## ctsb (Cathepsin B) in Xenopus tropicalis

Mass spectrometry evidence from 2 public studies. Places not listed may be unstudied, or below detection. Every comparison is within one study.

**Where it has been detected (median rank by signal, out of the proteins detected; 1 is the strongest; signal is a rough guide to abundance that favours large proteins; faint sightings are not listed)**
- toe tip with claw [rank 520 of 2100 (1 study)]
- toe tip [rank 560 of 2300 (1 study)]
- embryo [rank 610 of 1900 (1 study)]
- back skin [rank 820 of 2100 (1 study)]